Homo sapiens A0A384NL93 – Cytochrome c oxidase subunit 5B, mitochondrial

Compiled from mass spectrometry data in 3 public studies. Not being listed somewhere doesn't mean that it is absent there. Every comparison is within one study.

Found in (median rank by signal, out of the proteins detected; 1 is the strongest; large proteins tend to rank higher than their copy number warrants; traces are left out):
T24 cells [no. 1200 of 5700 (1 study)]
blood platelets [no. 1800 of 4100 (1 study)]

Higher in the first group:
surface proteins of human monocyte-derived macrophages differentiated in culture from CD14+ blood monocytes | interferon gamma (M1 polarisation) vs M-CSF-only control | 1.8× (n=2)